Title: NADH-quinone oxidoreductase subunit C/D (nuoC), Proteus mirabilis

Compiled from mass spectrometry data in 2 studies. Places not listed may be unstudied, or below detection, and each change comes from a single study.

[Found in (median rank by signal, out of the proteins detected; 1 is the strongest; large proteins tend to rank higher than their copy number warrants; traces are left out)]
- cultured cells  rank 210 of 1700 (1 study)
- biofilm (Proteus mirabilis with Escherichia coli)  rank 860 of 5300 (1 study)
- biofilm (Proteus mirabilis with Escherichia coli with Enterococcus faecalis)  rank 890 of 5700 (1 study)
- biofilm (Proteus mirabilis with Enterococcus faecalis)  rank 890 of 5000 (1 study)